== CTHT_0061850, Importin N-terminal domain-containing protein, Chaetomium thermophilum ==

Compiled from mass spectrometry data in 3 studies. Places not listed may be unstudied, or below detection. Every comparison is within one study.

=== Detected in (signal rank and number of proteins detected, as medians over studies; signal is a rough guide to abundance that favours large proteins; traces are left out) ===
* mycelium — rank 330 of 3700 (1 study)
* cultured cells — rank 750 of 5000 (1 study)

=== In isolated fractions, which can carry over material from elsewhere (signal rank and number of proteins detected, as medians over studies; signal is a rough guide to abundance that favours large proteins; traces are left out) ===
* cultured cells, high-molecular-weight SEC fractions — rank 480 of 3000 (1 study)